== Timm10 – Mitochondrial import inner membrane translocase subunit Tim10, Mus musculus ==

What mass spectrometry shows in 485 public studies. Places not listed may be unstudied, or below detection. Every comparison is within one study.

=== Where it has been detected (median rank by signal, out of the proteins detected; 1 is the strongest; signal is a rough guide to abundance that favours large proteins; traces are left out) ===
* hippocampal neurons; #690 of 8000 (1 study)
* hypothalamus; #660 of 6000 (7 studies, 560 to 1000)
* hepatoma cells; #820 of 8600 (1 study)
* right ventricle; #740 of 4800 (4 studies, 580 to 1300)
* left ventricle; #780 of 4700 (6 studies, 550 to 1400)
* frontal cortex; #760 of 4200 (3 studies, 300 to 2100)
* Neuro-2a cells; #930 of 5500 (2 studies, 440 to 1400)
* Y1 cells; #730 of 3400 (1 study)
* hepatocytes; #920 of 5300 (4 studies, 340 to 1800)
* small cell lung cancer cells; #980 of 5700 (1 study)
* liver-recruited macrophages; #880 of 4600 (1 study)
* Purkinje cells; #670 of 2600 (1 study)
* thalamus; #1300 of 8800 (1 study)
* cerebellum; #1000 of 5700 (8 studies, middle half 890 to 1300)
* intestinal epithelial cells; #1200 of 7300 (1 study)
* intestine; #1300 of 7600 (3 studies, 820 to 1400)
* heart left ventricle; #940 of 4200 (3 studies, 750 to 2900)
* oocytes and preimplantation embryos; #750 of 2600 (1 study)
* pancreatic cancer cells; #1200 of 7100 (1 study)
* brown adipose tissue; #1000 of 4700 (8 studies, middle half 820 to 1600)
* heart; #920 of 3800 (30 studies, middle half 780 to 1400)
* kidney tubules; #1200 of 6100 (2 studies, 1100 to 1200)
* oocytes; #680 of 2000 (3 studies, 440 to 1500)
* C2C12 myotubes; #1000 of 4700 (2 studies, 840 to 1200)
* intestinal crypts; #1000 of 4100 (1 study)
* hematopoietic progenitor cells; #1300 of 6600 (1 study)
* KP-1 cells; #1000 of 3600 (1 study)
* motor cortex; #770 of 2100 (1 study)
* cultured hippocampal neurons; #1100 of 4400 (1 study)
* hippocampus; #1100 of 4400 (35 studies, middle half 790 to 1800)
* renal proximal tubule cells; #780 of 2000 (1 study)
* cerebral cortex; #1200 of 5000 (13 studies, middle half 1100 to 1500)
* KPK cells; #1100 of 3700 (1 study)
* gonadal white adipocytes; #1700 of 7600 (1 study)
* immortalized bone marrow-derived macrophages; #1300 of 4400 (5 studies, 640 to 1900)
* olfactory bulb; #1400 of 5200 (2 studies, 830 to 2000)
* colon epithelial cells; #1700 of 6800 (3 studies, 1200 to 2900)
* glomerulus; #1600 of 6300 (3 studies, 1200 to 3300)
* cortex; #1300 of 4200 (3 studies, 980 to 1700)
* cardiac outflow tract; #1600 of 6200 (1 study)
* dentate gyrus; #1300 of 3800 (2 studies, 1200 to 1400)
* BV-2 cells; #1700 of 6100 (4 studies, 1200 to 2200)
* ventral tegmental area; #1200 of 3200 (1 study)
* spinal cord stem cell cultures; #1900 of 7700 (1 study)
* primary myoblasts; #1500 of 5000 (2 studies)
* striatum; #1600 of 5700 (7 studies, 640 to 2800)
* pancreatic islets; #1700 of 5900 (3 studies, 1600 to 2000)
* cardiomyocytes; #1600 of 5800 (2 studies, 1400 to 1900)
* mIMCD-3 cells; #1500 of 5100 (2 studies, 1300 to 1800)
* BMA3.1A7 cells; #1600 of 5500 (1 study)
* mast cells; #1800 of 6600 (1 study)
* hippocampal CA pyramidal cell layer; #1400 of 3800 (1 study)
* CD8+ T cells; #1800 of 6600 (9 studies, middle half 1300 to 2900)
* spermatogonia; #1900 of 7300 (1 study)
* brain; #1700 of 5300 (38 studies, middle half 1000 to 2400)
* heart infarct border zone; #1200 of 2900 (1 study)
* small intestine; #1900 of 6900 (1 study)
* cortico-hippocampal neurons; #1400 of 3800 (1 study)
* dentate gyrus granule cell layer; #1400 of 3700 (1 study)
* kidney medullary cells; #1500 of 4200 (1 study)
* morula; #1500 of 4300 (2 studies, 830 to 2200)
* spleen; #2000 of 7500 (9 studies, middle half 2000 to 2300)
* gastrocnemius muscle; #1400 of 3400 (5 studies, 950 to 1900)
* colon epithelium (Mus musculus with Citrobacter rodentium); #1900 of 6300 (1 study)
* Hoxb8-derived macrophages; #1700 of 5100 (2 studies, 1500 to 1900)
* CD4+ T cells; #2000 of 6600 (6 studies, 910 to 3300)
* neural stem cells; #1500 of 4000 (1 study)
* quadriceps muscle; #1300 of 3100 (3 studies, 990 to 1900)
* corpus callosum; #1600 of 4500 (1 study)
* bone marrow inflammatory monocytes; #2000 of 6700 (1 study)
* aorta; #1600 of 4200 (2 studies, 1400 to 1700)
* tibialis anterior muscle; #1100 of 1900 (2 studies)
* skeletal muscle; #1500 of 3700 (11 studies, middle half 1200 to 1800)
* kidney; #1800 of 5500 (16 studies, middle half 1100 to 2100)
* Paneth cells (Mus musculus with Salmonella enterica); #1700 of 4600 (1 study)
* Hoxb8 progenitor cells; #1700 of 4800 (1 study)
* Paneth cells; #1700 of 4600 (1 study)
* diaphragm; #2000 of 6100 (1 study)
* cortical neurons; #1900 of 5500 (7 studies, 820 to 3100)
* liver; #1900 of 5300 (61 studies, middle half 1400 to 2400)
* colon; #2300 of 8200 (4 studies, 1600 to 3200)
* prefrontal cortex; #2000 of 6200 (3 studies, 1200 to 2100)
* muscle; #1500 of 3500 (2 studies, 1400 to 1700)
* bone marrow-derived dendritic cells; #1300 of 2600 (1 study)
* stomach; #2300 of 7700 (3 studies, 2000 to 3500)
* brain endothelial cells; #1900 of 4900 (4 studies, 1600 to 3400)
* Hepa 1-6 cells; #2400 of 7800 (1 study)
* gonadal adipose tissue; #2200 of 6400 (1 study)
* neuroblastoma tumor; #2500 of 8200 (2 studies, 2200 to 2800)
* astrocytes; #2300 of 6800 (2 studies, 830 to 3800)
* spinal cord; #1600 of 3500 (3 studies, 1100 to 1700)
* MII oocytes; #2100 of 5200 (2 studies, 1300 to 2900)
* blood basophils; #1800 of 3700 (1 study)
* retina; #1900 of 4400 (5 studies, 600 to 3100)
* bone marrow-derived dendritic cells (Mus musculus with Murine coronavirus); #1500 of 2600 (1 study)
* epididymal white adipose tissue; #2200 of 5500 (4 studies, 1300 to 2900)
* soleus muscle; #1900 of 4200 (5 studies, 540 to 2500)
* left atrium; #2100 of 5300 (2 studies, 1300 to 3000)
* embryonic cerebral cortex; #2300 of 6200 (2 studies, 1600 to 3100)
* reprogrammed hepatocytes; #1900 of 3800 (1 study)
* lung tumor; #2300 of 5500 (1 study)
* femur; #2400 of 6200 (1 study)
* macrophages; #2300 of 5500 (2 studies, 1800 to 2700)
* NIH-3T3 cells; #2400 of 5800 (4 studies, 2100 to 3300)
* Hoxb8-FL cells; #1600 of 2600 (1 study)
* IMG microglial cells; #2800 of 7700 (2 studies, 2500 to 3100)
* right atrium; #2400 of 5500 (2 studies, 1500 to 3300)
* pluripotent stem cells; #2700 of 7000 (1 study)
* GT1-7 cells; #2000 of 3700 (1 study)
* sciatic nerve; #2500 of 5800 (2 studies, 1600 to 3300)
* MH22a cells; #2600 of 6300 (1 study)
* RAW264.7 cells; #2400 of 5300 (3 studies, 2000 to 3000)
* subcutaneous white adipose tissue; #2800 of 7100 (2 studies, 2300 to 3300)
* pelvis; #2600 of 6100 (1 study)
* cortical cultures (Mus musculus with Human alphaherpesvirus 1); #2200 of 4100 (1 study)
* Ba/F3 cells; #2500 of 5300 (2 studies, 2400 to 2500)
* peritoneal exudate cells; #2300 of 4700 (1 study)
* ovary; #2800 of 6900 (2 studies, 2600 to 3100)
* B16-F10 cells; #3000 of 7400 (1 study)
* T cells; #2800 of 6800 (2 studies, 2000 to 3700)
* pancreatic epithelial cells; #2500 of 5400 (1 study)
* osteoclasts; #2000 of 3400 (1 study)
* B cells; #2400 of 4700 (2 studies, 1500 to 3300)
* preCFU-E bone marrow progenitors; #2300 of 4400 (1 study)
* embryonic stem cells; #2600 of 5600 (17 studies, middle half 2300 to 3200)
* microglia; #2700 of 6000 (5 studies, 1300 to 3300)
* thymus; #3100 of 7900 (2 studies, 2600 to 3700)
* cortical cultures; #2300 of 4200 (1 study)
* embryonic fibroblasts; #3000 of 6800 (12 studies, middle half 2200 to 3900)
* splenic red pulp macrophages; #2900 of 6400 (1 study)
* mixed forebrain culture; #2100 of 3300 (1 study)
* fibroblasts; #2900 of 6400 (2 studies, 2800 to 3000)
* intestinal organoids; #2500 of 4600 (3 studies, 1400 to 2900)
* muscle-tendon junction; #2100 of 3400 (1 study)
* somites; #3300 of 7800 (1 study)
* testis; #3400 of 8500 (4 studies, 1800 to 5600)
* forearm bone; #3000 of 6400 (1 study)
* iKras PDAC cells; #2700 of 5100 (1 study)
* large intestine; #3200 of 7300 (1 study)
* blood progenitor cells; #3400 of 8300 (1 study)
* Th2 cells; #3200 of 7200 (2 studies, 2800 to 3700)
* dorsal root ganglion; #3400 of 7900 (3 studies, 1700 to 4000)
* peritoneal macrophages; #3200 of 6800 (1 study)
* round spermatids; #3000 of 6100 (2 studies, 2500 to 3500)
* late 1-cell embryo; #2900 of 5200 (2 studies, 2300 to 3400)
* sperm; #2600 of 4200 (1 study)
* anterior presomitic mesoderm; #3500 of 7800 (1 study)
* posterior presomitic mesoderm; #3600 of 7800 (1 study)
* circle of Willis; #2600 of 4000 (1 study)
* J774A.1 cells; #3200 of 5900 (1 study)
* lung; #3500 of 7000 (7 studies, 1700 to 5500)
* calvarial osteoblasts; #2900 of 4800 (1 study)
* AML cells; #3200 of 5600 (1 study)
* submandibular gland; #2600 of 3900 (1 study)
* peritoneal mast cells; #2900 of 4700 (1 study)
* bone marrow monocytes; #2800 of 4100 (1 study)
* bone marrow-derived macrophages; #3400 of 6200 (7 studies, 1200 to 4400)
* activated splenocytes; #3100 of 5000 (1 study)
* lung adenocarcinoma cells; #3300 of 5500 (1 study)
* bEnd.3 cells; #3200 of 5300 (2 studies, 2800 to 3700)
* cytotoxic T cells; #3700 of 6800 (2 studies, 3600 to 3800)
* pericytes; #3200 of 5000 (1 study)
* primary neurons; #4300 of 9200 (1 study)
* pancreas; #3900 of 7400 (2 studies, 3200 to 4700)
* E0771 cells; #3600 of 6000 (1 study)
* visceral adipose tissue; #4300 of 8700 (1 study)
* preosteoclasts; #3500 of 5600 (1 study)
* subcutaneous adipose tissue; #4400 of 8700 (1 study)
* cortical neurons (Mus musculus with West Nile virus); #3300 of 4800 (1 study)
* lung fibroblasts; #4100 of 7100 (1 study)
* lymph node T cells; #4100 of 7000 (1 study)
* spinal cord neural stem cells; #3600 of 5400 (1 study)
* MutuDC cells; #3600 of 5200 (1 study)
* kidney glomerulus; #4700 of 8800 (1 study)
* Th17 cells; #3900 of 6000 (1 study)
* MIN6 cells; #4600 of 8300 (1 study)
* N9 microglia; #4000 of 6300 (1 study)
* LM3 cells; #3900 of 5800 (1 study)
* NSC-34 cells; #4100 of 6300 (1 study)
* gastruloids; #3800 of 5500 (1 study)
* spermatocytes; #4400 of 7000 (1 study)
* adipose tissue; #4300 of 6500 (1 study)
* activated B cells; #4800 of 7800 (2 studies, 4200 to 5300)
* liver sinusoidal endothelial cells; #4500 of 6500 (1 study)

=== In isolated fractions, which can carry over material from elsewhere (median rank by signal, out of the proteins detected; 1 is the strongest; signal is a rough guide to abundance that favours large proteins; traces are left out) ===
* brain, mitochondrial-derived vesicles; #57 of 330 (1 study)
* brain, mitochondria; #400 of 3100 (1 study)
* brown adipose tissue, mitochondria; #270 of 1200 (2 studies, 260 to 270)
* striatum, synaptic membranes; #370 of 2400 (1 study)
* liver, mitochondria; #370 of 2200 (2 studies, 190 to 550)
* heart, mitochondria; #370 of 1700 (3 studies, 290 to 560)
* heart, membranes; #470 of 2700 (1 study)
* brain, membranes; #300 of 1100 (1 study)
* GT1-7 cells, mitochondria; #560 of 3400 (1 study)
* kidney, mitochondria; #390 of 1600 (1 study)
* inferior colliculus, synaptosome-enriched P2 fraction; #730 of 4700 (1 study)
* hippocampus, synaptosomes; #760 of 5000 (3 studies, 310 to 2200)
* cerebral cortex, synaptoneurosomes; #1100 of 8600 (1 study)
* brown adipocytes, mitochondria; #670 of 3200 (1 study)
* GT1-7 cells, light organelle pellet; #780 of 3500 (1 study)
* primary hepatocytes, culture medium; #740 of 2900 (1 study)
* gonadal white adipocytes, culture medium; #1200 of 6900 (1 study)
* cortical neuron soma, soma; #1100 of 5800 (1 study)
* prefrontal cortex, synaptic membranes; #860 of 3100 (1 study)
* kidney, nuclear extract; #1400 of 7200 (1 study)
* bone marrow, membranes; #1700 of 8500 (1 study)
* mesothelial cells, membranes; #1400 of 6000 (1 study)
* brain, synaptoneurosomes; #1200 of 4300 (1 study)
* small intestinal epithelial cells, membranes; #1600 of 6400 (1 study)
* cortical neuron neurites, neurites; #1300 of 4500 (1 study)
* liver, nuclear extract; #1700 of 6500 (1 study)
* striatum, synaptosomes; #2000 of 7800 (1 study)

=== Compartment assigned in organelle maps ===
* mitochondrion; cortical neurons, primary neurons, kidney, liver, E14TG2a cells

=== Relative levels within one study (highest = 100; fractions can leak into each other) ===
* left ventricle 100, right ventricle 67, left atrium 35, right atrium 35
* kidney 100, spleen 13, lung 11, thymus 3
* BV-2 cells 100
* heart 100, kidney 96, brain 56, skeletal muscle 45, down to lung 11
* dorsal spinal cord 100, dorsal root ganglion 59
* fractions of 4T1 cells: blebbisomes 100, 2800 g pellet 47, motile vesicles 24, large extracellular vesicles 11

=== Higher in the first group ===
* activated vs naive — primary B cells from mouse lymph nodes — 2.4-fold (n=3)
* anti-CD40 + IL-4 (40 h) vs naive — B cells purified from lymph nodes of adult C57BL/6 mice — 2-fold (n=3)
* anti-IgM + anti-CD40 (40 h) vs naive — B cells purified from lymph nodes of adult C57BL/6 mice — 1.7-fold (n=3)
* anti-IgM + anti-CD40 + IL-4 (40 h) vs naive — B cells purified from lymph nodes of adult C57BL/6 mice — 1.9-fold (n=3)
* anti-IgM + IL-4 (40 h) vs naive — B cells purified from lymph nodes of adult C57BL/6 mice — 2-fold (n=3)
* voluntary wheel running vs sedentary, female mice at ZT4 — biceps femoris muscle of young mice — 1.7-fold (n=3)
* 4 weeks vs 1 week of age — brain of C57BL/6J mice — 2.1-fold (n=9)
* 12 weeks high-fat diet vs chow diet, in wild type — brown adipose tissue of mice — 1.5-fold (n=4)
* CYLD-deficient vs wild-type, day 4 of reprogramming — mouse embryonic fibroblasts and early iPSC colonies during reprogramming with Yamanaka factors — 2-fold (n=3)
* cycloheximide (12 h) vs untreated (12 h) — cultured early preimplantation embryos of mice — 1.6-fold (n=2)
* CHIR99021 only (PD0325901 withdrawn) for 1 day vs 2iL — mouse E14Tg2a embryonic stem cells — quantified only in CHIR only d1 (n=3)
* COX10 knockout vs wild type — gastrocnemius muscle of adult male mice — 2.3-fold (n=3)
* Ssbp1 knockout vs control — ultrapure mitochondria isolated from hearts of 17-week-old mice — 1.9-fold (n=5)
* Tfam knockout vs control — Percoll-purified mitochondria from hearts of mice — 1.9-fold (n=2)
* Twnk knockout vs control — Percoll-purified mitochondria from hearts of mice — 1.6-fold (n=3)
* high-fat diet-induced obesity vs chow-fed control — inguinal white adipose tissue of adult male C57BL/6J mice — 2.2-fold (n=5)
* wild-type Citrobacter rodentium infection vs uninfected — intestinal epithelial cells isolated from the colon of mice — 1.4-fold (n=2)
* 4 weeks vs 1 week of age — kidney of C57BL/6J mice — 2.5-fold (n=10)
* IMT vs vehicle, both on a high-fat diet — liver tissue of adult male C57BL/6N mice on a high-fat diet — 1.6-fold (n=3)
* IMT vs vehicle, both on a chow diet — ultrapure mitochondria isolated from liver of adult male C57BL/6N mice on a chow diet — 1.6-fold (n=3)
* IMT vs vehicle, both on a high-fat diet — ultrapure mitochondria isolated from liver of adult male C57BL/6N mice on a high-fat diet — 1.7-fold (n=3)
* lanifibranor (30 mg/kg, 21 days) vs vehicle — liver of female Lal-/- (lysosomal acid lipase-deficient) mice — 1.5-fold (n=4)
* liver-specific Lonp1 knockout vs wild type — liver of mice — 2-fold (n=3)
* IgE and IL-4 vs untreated — cultured primary mouse mast cells — 1.7-fold (n=4)
* valinomycin with oleic acid vs valinomycin alone — mouse NIH-3T3 fibroblasts — quantified only in Valinomycin + oleic acid (n=3)
* postnatal day 21 vs day 15 — oocytes isolated from mouse ovaries — 1.9-fold (n=6)
* overfeeding-induced obesity vs ad libitum obesity — conditioned medium from ex vivo cultured perigonadal adipose tissue of adult male C57BL/6J mice — 2.2-fold (n=5)
* cold (5 °C) vs thermoneutral (30 °C), 3 weeks — subcutaneous white adipose tissue of male C57BL/6J mice — 4.4-fold (n=5)
* exercise training vs sedentary — triceps muscle of mice — 1.6-fold (n=5)
* 5% protein vs 20% protein diet, both high-carbohydrate, wild type — white adipose tissue of mice — 2.9-fold (n=4)

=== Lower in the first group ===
* Myc knockout vs control — splenic follicular B cells from mice, sorted and activated in culture with anti-IgM and IL-4 for 24 h — 2.9-fold (n=3)
* LPS + IL-4 stimulation vs naive — primary B cells from mouse lymph nodes, activated in culture — 4.3-fold (n=3)
* anti-CD40 (40 h) vs naive — B cells purified from lymph nodes of adult C57BL/6 mice — 9.4-fold (n=3)
* Compound 27 Elovl1 inhibitor (7 days) vs vehicle — membrane fraction of bone marrow cells from INR leukemic mice co-cultured with bone marrow endothelial cells — 2.7-fold (n=3)
* Usp30 knockout vs wild type, IL-2 maintained — in vitro activated cytotoxic T lymphocytes from mouse, maintained in IL-2 — 2.9-fold (n=4)
* Usp30 knockout vs wild type, both restimulated with anti-CD3 for 4.5 h — in vitro activated cytotoxic T lymphocytes from mouse, maintained in IL-2 — 3.6-fold (n=4)
* Usp30 knockout vs wild type, both restimulated with anti-CD3 for 4.5 h plus cycloheximide — in vitro activated cytotoxic T lymphocytes from mouse, maintained in IL-2 — 3-fold (n=4)
* AAV wild-type Rbm20 vs PBS, in wild-type mice — hearts of mice — 1.8-fold (n=4)
* Rbm20-R636Q homozygous (DCM) vs wild type, both given PBS — hearts of mice — 2-fold (n=4)
* DEN-induced tumor vs nontumor tissue of DEN-treated mice — mitochondria isolated from liver of adult C3H/HeJ mice — 1.7-fold (n=9)
* CCl4 vs olive oil control — liver of male C57BL/6 mice — 1.3-fold (n=3)
* Neisseria OMVs (50 µg/mL, 24 h) vs PBS — mouse macrophages in culture — 1.6-fold (n=3)
* postnatal day 10 vs day 5 — oocytes isolated from mouse ovaries — 1.5-fold (n=6)
* 24 h 2D culture of primary hepatocytes vs whole liver — primary hepatocytes isolated from liver of adult male C57BL/6NTac mice and 2D-cultured vs liver of adult male C57BL/6NTac mice — 2.1-fold (n=8)
* Pkp2 conditional knockout vs control — right ventricle of mice — 1.4-fold (n=5)
* fluvastatin pre-treatment vs none, both LPS + IL-4 in normal medium — splenic B cells from adult C57BL/6J mice — 1.7-fold (n=4)

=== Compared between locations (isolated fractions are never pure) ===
* MoVes vs large EVs — extracellular vesicles from mouse 4T1 breast cancer cells — 1.7-fold higher (n=3)
* MDVs vs parental mitochondria, PINK1 wild-type — Mus musculus brain — 24-fold higher (n=3)
* MDVs vs parental mitochondria, PINK1 knockout — Mus musculus brain — 20-fold higher (n=3)
* brain capillary fraction vs whole brain lysate — Mus musculus — 1.7-fold lower (n=4)
* isolated brain endothelial cells vs full brain tissue — Mus musculus — 2.1-fold lower (n=4)
* cerebellum vs hippocampus, males — Mus musculus synaptic membranes — 1.6-fold lower (n=4)
* dorsal spinal cord vs dorsal root ganglia — Mus musculus — 1.6-fold higher (n=6)
* heart vs brown adipose tissue — Mus musculus mitochondria — 1.5-fold lower (n=5)
* kidney vs liver, ZT7 — Mus musculus nuclear extract — 2.9-fold higher (n=3)
* left atrium vs left ventricle — heart tissue of mice — 2.5-fold lower (n=3)
* Lgr5-high cells vs Lgr5-low cells — Mus musculus — 1.5-fold higher (n=12)
* liver vs brain — Mus musculus — 1.4-fold lower (n=2)
* lung vs kidney — Mus musculus — 10-fold lower (n=3)
* lung vs liver, ZT10 — Mus musculus nuclear extract — 3-fold lower (n=3)
* right atrium vs right ventricle — heart tissue of mice — 2-fold lower (n=3)
* tendon vs central muscle — soleus muscle of mice, dissected into parts — quantified only in central muscle (n=4)
* thymus vs spleen — Mus musculus — 4.8-fold lower (n=3)

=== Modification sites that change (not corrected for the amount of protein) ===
* Y58 phosphotyrosine (P62073): Fgfr2 lacking exon 18 vs full-length Fgfr2 — mouse NMuMG mammary epithelial cells stably expressing the indicated construct — 1.7-fold lower (n=3)